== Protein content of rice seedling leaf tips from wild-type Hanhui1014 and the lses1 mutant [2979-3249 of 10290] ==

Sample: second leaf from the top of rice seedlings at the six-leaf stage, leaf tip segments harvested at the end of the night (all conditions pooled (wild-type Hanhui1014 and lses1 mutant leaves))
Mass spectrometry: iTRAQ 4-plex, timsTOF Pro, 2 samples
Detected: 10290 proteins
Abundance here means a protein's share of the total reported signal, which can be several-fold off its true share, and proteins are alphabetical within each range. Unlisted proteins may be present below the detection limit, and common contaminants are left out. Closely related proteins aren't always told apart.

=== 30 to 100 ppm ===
A0A0E0FG08 PB1 domain-containing protein
A0A0E0FGX1 Uncharacterized protein
A0A0E0FGX2 Uncharacterized protein
A0A0E0FJ97 Single-stranded DNA binding protein Ssb-like OB fold domain-containing protein
A0A0E0FJH7 IBB domain-containing protein
A0A0E0FJV1 MPN domain-containing protein
A0A0E0FLT7 Sec-independent protein translocase protein TATC, chloroplastic
A0A0E0FNT4 Light-harvesting complex-like protein OHP2, chloroplastic
A0A0E0FR75 60S ribosomal protein L37a
A0A0E0FRF2 Methionyl-tRNA formyltransferase, mitochondrial
A0A0E0FS46 Serine aminopeptidase S33 domain-containing protein
A0A0E0FTG4 Cyanobacterial aminoacyl-tRNA synthetase CAAD domain-containing protein
A0A0E0FUV8 RanBP2-type domain-containing protein
A0A0E0FWZ3 PspA/IM30 family protein
A0A0E0FX18 Beta-glucosidase
A0A0E0G2Y8 Cyclase
A0A0E0G4G4 PABS domain-containing protein
A0A0E0G846 RCC1-like domain-containing protein
A0A0E0GDR7 D-3-phosphoglycerate dehydrogenase
A0A0E0GEV5 Probable voltage-gated potassium channel subunit beta
A0A0E0GGN0 Chaperonin CPN60-2, mitochondrial
A0A0E0GJE6 EF-hand domain-containing protein
A0A0E0GKG2 Tropinone reductase I
A0A0E0GLZ1 Eukaryotic translation initiation factor 2 subunit beta
A0A0E0GLZ2 Eukaryotic translation initiation factor 2 subunit beta
A0A0E0GQ14 CobW C-terminal domain-containing protein
A0A0E0GQ15 CobW C-terminal domain-containing protein
A0A0E0GRA3 VOC domain-containing protein
A0A0E0GRA4 VOC domain-containing protein
A0A0E0GRM3 RRM domain-containing protein
A0A0E0GUM0 Cullin-4
A0A0E0GUM9 J domain-containing protein
A0A0E0GUV6 5'-3' exoribonuclease
A0A0E0GWR2 Phosphoglycerate kinase
A0A0E0GX19 D-isomer specific 2-hydroxyacid dehydrogenase NAD-binding domain-containing protein
A0A0E0GYT3 tRNA-binding domain-containing protein
A0A0E0H0Q5 ubiquitinyl hydrolase 1
A0A0E0H3H9 Uncharacterized protein
A0A0E0H673 starch synthase
A0A0E0H687 RRM domain-containing protein
A0A0E0HBD0 Dephospho-CoA kinase
A0A0E0HBQ9 DUF7705 domain-containing protein
A0A0E0HDJ6 MPN domain-containing protein
A0A0E0HF33 Actin
A0A0E0HFI1 MalT-like TPR region domain-containing protein
A0A0E0HFI2 MalT-like TPR region domain-containing protein
A0A0E0HFI3 MalT-like TPR region domain-containing protein
A0A0E0HFI4 MalT-like TPR region domain-containing protein
A0A0E0HHI0 Uncharacterized protein
A0A0E0HHI1 Uncharacterized protein
A0A0E0HI03 60S ribosomal protein L37a
A0A0E0HIU0 very-long-chain 3-oxoacyl-CoA synthase
A0A0E0HML7 Aminoacylase
A0A0E0HML8 Aminoacylase
A0A0E0HQ69 Uncharacterized protein
A0A0E0HWM4 Aldose 1-epimerase
A0A0E0I2K6 Chalcone--flavanone isomerase
A0A0E0I6A4 Phosphatidylinositol-specific phospholipase C X domain-containing protein
A0A0E0I7S3 Uncharacterized protein
A0A0E0IBM8 Uncharacterized protein
A0A0E0IBM9 Uncharacterized protein
A0A0E0IDY5 Histidine kinase/HSP90-like ATPase domain-containing protein
A0A0E0IHC9 Gfo/Idh/MocA-like oxidoreductase N-terminal domain-containing protein
A0A0E0IIA9 membrane alanyl aminopeptidase
A0A0E0IK70 NADH:ubiquinone reductase (non-electrogenic)
A0A0E0IM68 Pyruvate dehydrogenase E1 component subunit beta
A0A0E0IME4 hydroxyacylglutathione hydrolase
A0A0E0IMT4 Pantothenate kinase 2
A0A0E0IMT5 Pantothenate kinase 2
A0A0E0IN31 Uncharacterized protein
A0A0E0INR5 pyridoxal 5'-phosphate synthase (glutamine hydrolyzing)
A0A0E0IRV6 phenylalanine--tRNA ligase
A0A0E0ISL4 Translin
A0A0E0ITV4 Xanthine dehydrogenase
A0A0E0IW59 Branched-chain-amino-acid aminotransferase
A0A0E0IWA3 3-hydroxyisobutyryl-CoA hydrolase
A0A0E0IYA9 Elongation factor 1-gamma 2
A0A0E0J2K1 Rubredoxin-like domain-containing protein
A0A0E0J5M0 Uncoupling protein
A0A0E0J6N0 DUF3700 domain-containing protein
A0A0E0J970 pyridoxal 5'-phosphate synthase (glutamine hydrolyzing)
A0A0E0JB48 Auxin-binding protein 1
A0A0K0P0U2 PAY1
A0A345YV75 Ascobate peroxidase
ABP1 Auxin-binding protein
APX2 L-ascorbate peroxidase 2, cytosolic
B0616E02-H0507E05.8 B0616E02-H0507E05.8 protein
BGLU4 Beta-glucosidase 4
E0X6U7 82kDa heat shock protein
GLXII Glyoxalase II
H0212B02.14 D-3-phosphoglycerate dehydrogenase
H0525E10.10 H0525E10.10 protein
HSP81-1 Heat shock protein 81-1
KOB1 Probable voltage-gated potassium channel subunit beta
LOC_Os03g04970 Chaperonin
LOC_Os03g21550 Eukaryotic translation initiation factor 2 beta subunit putative expressed
LOC_Os03g45720 Glyoxalase family protein expressed
LOC_Os03g46770 Retrotransposon protein putative Ty1-copia subclass expressed
LOC_Os03g57290 Cullin 4
LOC_Os03g57340 DnaJ protein putative expressed
LOC_Os03g58060 5'-3' exoribonuclease
LOC_Os10g30640 Translin family protein expressed
LOC_Os10g40540 Enoyl-CoA hydratase putative expressed
LOC_Os12g34380 Glutathione synthetase
NANMT1 Nicotinate N-methyltransferase 1
NAP1;2 Nucleosome assembly protein 1;2
OJ1714_H10.149 Os07g0162400 protein
Os01g0173000 Os01g0173000 protein
Os01g0214200 Os01g0214200 protein
Os01g0218700 Os01g0218700 protein
Os01g0360600 Dephospho-CoA kinase
Os01g0665400 Ribokinase
Os01g0679700 Large ribosomal subunit protein eL43z
Os01g0815800 Os01g0815800 protein
Os02g0220500 Os02g0220500 protein
Os02g0276400 Os02g0276400 protein
Os02g0554100 Os02g0554100 protein
Os02g0800000 Os02g0800000 protein
Os03g0248600 Enolase 2 putative expressed
Os03g0268900 Os03g0268900 protein
Os03g0289400 Os03g0289400 protein
Os03g0363500 Os03g0363500 protein
Os03g0411300 EF hand family protein expressed
Os03g0670700 Glycin-rich RNA-binding protein
Os04g0106400 OSJNBb0004G23.11 protein
Os04g0303900 Os04g0303900 protein
Os04g0650800 D-3-phosphoglycerate dehydrogenase
Os04g0685800 Os04g0685800 protein
Os05g0104650 Os05g0104650 protein
Os05g0112800 Os05g0112800 protein
Os05g0371200 Os05g0371200 protein
Os05g0438800 Actin
Os05g0457700 Os05g0457700 protein
Os05g0557000 Large ribosomal subunit protein eL43y
Os05g0558400 Branched-chain-amino-acid aminotransferase
Os06g0210200 Os06g0210200 protein
Os06g0668200 Phosphoglycerate kinase
Os07g0170100 Os07g0170100 protein
Os07g0468100 Os07g0468100 protein
Os07g0581300 Os07g0581300 protein
Os08g0176800 Os08g0176800 protein
Os08g0205400 Os08g0205400 protein
Os08g0562700 Puromycin-sensitive aminopeptidase
Os09g0280300 Os09g0280300 protein
Os09g0516600 Glyoxalase II
Os09g0533100 Pantothenate kinase 2
Os09g0542200 Os09g0542200 protein
Os10g0155500 Aldose 1-epimerase
Os10g0400800 Os10g0400800 protein
Os10g0443200 Os10g0443200 protein
Os11g0528500 Os11g0528500 protein
Os11g0707800 Mitochondrial carrier protein expressed
Os12g0145100 Os12g0145100 protein
OSIGBa0148A10.8 OSIGBa0148A10.8 protein
OSIGBa0157N01.7 OSIGBa0092O07.2 protein
OsI_00313 PB1 domain-containing protein
OsI_00593 Uncharacterized protein
OsI_00883 SGNH hydrolase-type esterase domain-containing protein
OsI_01083 Single-stranded DNA binding protein Ssb-like OB fold domain-containing protein
OsI_01177 Germin-like protein
OsI_01208 Importin subunit alpha
OsI_01253 FAD synthase
OsI_01313 MPN domain-containing protein
OsI_01896 Dephospho-CoA kinase
OsI_02087 Sec-independent protein translocase protein TATC, chloroplastic
OsI_03171 Ribokinase
OsI_03269 60S ribosomal protein L37a
OsI_03824 Cyanobacterial aminoacyl-tRNA synthetase CAAD domain-containing protein
OsI_04199 RanBP2-type domain-containing protein
OsI_04787 Beta-glucosidase
OsI_05445 Protein disulfide-isomerase
OsI_06401 Elongation factor 1-gamma 2
OsI_06609 PABS domain-containing protein
OsI_06738 Isochorismatase-like domain-containing protein
OsI_07634 RCC1-like domain-containing protein
OsI_08611 9-cis-epoxycarotenoid dioxygenase
OsI_09310 CobW C-terminal domain-containing protein
OsI_09450 Probable voltage-gated potassium channel subunit beta
OsI_09508 Uncharacterized protein
OsI_09970 Uncharacterized protein
OsI_10758 phosphopyruvate hydratase
OsI_10904 Tropinone reductase, putative, expressed
OsI_11432 Eukaryotic translation initiation factor 2 subunit beta
OsI_11441 Eukaryotic translation initiation factor 2 subunit beta
OsI_11676 Major facilitator superfamily (MFS) profile domain-containing protein
OsI_12015 EF-hand domain-containing protein
OsI_12872 VOC domain-containing protein
OsI_13805 Cullin-4
OsI_13813 Uncharacterized protein
OsI_13876 5'-3' exoribonuclease
OsI_14571 Uncharacterized protein
OsI_15302 tRNA-binding domain-containing protein
OsI_17490 starch synthase
OsI_17510 RRM domain-containing protein
OsI_17701 D-3-phosphoglycerate dehydrogenase
OsI_18180 Gnk2-homologous domain-containing protein
OsI_18186 Gnk2-homologous domain-containing protein
OsI_18291 Uncharacterized protein
OsI_19257 DUF7705 domain-containing protein
OsI_19702 MPN domain-containing protein
OsI_20107 Actin
OsI_20186 Translin family protein, expressed
OsI_20207 Uncharacterized protein
OsI_20943 Branched-chain-amino-acid aminotransferase
OsI_24050 Phosphoglycerate kinase
OsI_24993 Alpha/beta hydrolase fold-3 domain-containing protein
OsI_26372 Beta-amylase
OsI_26391 Prokaryotic-type class I peptide chain release factors domain-containing protein
OsI_26551 Chalcone--flavanone isomerase
OsI_26624 Glycoside hydrolase 123 catalytic domain-containing protein
OsI_26949 4-alpha-glucanotransferase
OsI_27453 L-ascorbate peroxidase
OsI_27492 Phosphatidylinositol-specific phospholipase C X domain-containing protein
OsI_27768 NADH:ubiquinone reductase (non-electrogenic)
OsI_28020 Uncharacterized protein
OsI_28214 HMA domain-containing protein
OsI_29197 Uncharacterized protein
OsI_29415 D-3-phosphoglycerate dehydrogenase
OsI_30682 Gfo/Idh/MocA-like oxidoreductase N-terminal domain-containing protein
OsI_31986 Pyruvate dehydrogenase E1 component subunit beta
OsI_32046 hydroxyacylglutathione hydrolase
OsI_32156 Pantothenate kinase 2
OsI_32232 Uncharacterized protein
OsI_33484 phenylalanine--tRNA ligase
OsI_33793 Translin
OsI_34568 Branched-chain-amino-acid aminotransferase
OsI_34593 3-hydroxyisobutyryl-CoA hydrolase
OsI_36331 Rubredoxin-like domain-containing protein
OsI_36549 prolycopene isomerase
OsI_37451 DUF3700 domain-containing protein
OsI_38566 Uncharacterized protein
OSJNBa0015J15.5 Putative enoyl-CoA-hydratase
OSJNBa0049B20.25 Os01g0249200 protein
OSJNBa0053K19.19 OSJNBa0053K19.19 protein
OSJNBa0071M09.8 Putative pfam00106 adh_short short chain dehydrogenase
OSJNBb0021G19.19 5'-3' exoribonuclease
OSJNBb0024J04.4 Putative cullin protein
OSJNBb0047K21.2 VOC domain-containing protein
OsJ_01747 Dephospho-CoA kinase
OsJ_06236 Isochorismatase hydrolase-like
OsJ_10944 Major facilitator superfamily (MFS) profile domain-containing protein
OsJ_11974 VOC domain-containing protein
OsJ_12866 Cullin-4
OsJ_12935 5'-3' exoribonuclease
OsJ_14202 OSJNBa0079M09.8 protein
OsJ_16432 D-3-phosphoglycerate dehydrogenase
OsJ_17868 DUF7705 domain-containing protein
OsJ_24889 Glycoside hydrolase 123 catalytic domain-containing protein
OsJ_26003 NADH:ubiquinone reductase (non-electrogenic)
OsJ_28659 Gfo/Idh/MocA-like oxidoreductase N-terminal domain-containing protein
OsJ_30119 Pantothenate kinase 2
OsJ_30764 Aldose 1-epimerase
OsJ_36326 Glutathione synthetase, chloroplastic
OsRan1 GTP-binding nuclear protein
OsRPN11 26S proteasome regulatory particle non-ATPase subunit11
OsUCP2 Uncoupling protein
P0453D01.16-1 Os08g0407200 protein
P0460E08.25 Os01g0761000 protein
P0463G12.43-1 Putative aminopropyl transferase
PDIL1-4 Protein disulfide isomerase-like 1-4
PDX11 Probable pyridoxal 5'-phosphate synthase subunit PDX1.1
PDX12 Probable pyridoxal 5'-phosphate synthase subunit PDX1.2
PFP-BETA Pyrophosphate--fructose 6-phosphate 1-phosphotransferase subunit beta
Q53NW4 Mitochondrial carrier protein putative
Q8W1P1 Putative starch synthase III
RAN2 GTP-binding nuclear protein Ran-2
RBP-L RNA-binding protein L
spdSyn3 Spermidine synthase 3
SSIII-1 Soluble starch synthase III-1
TATC Sec-independent protein translocase protein TATC, chloroplastic
XDH Xanthine dehydrogenase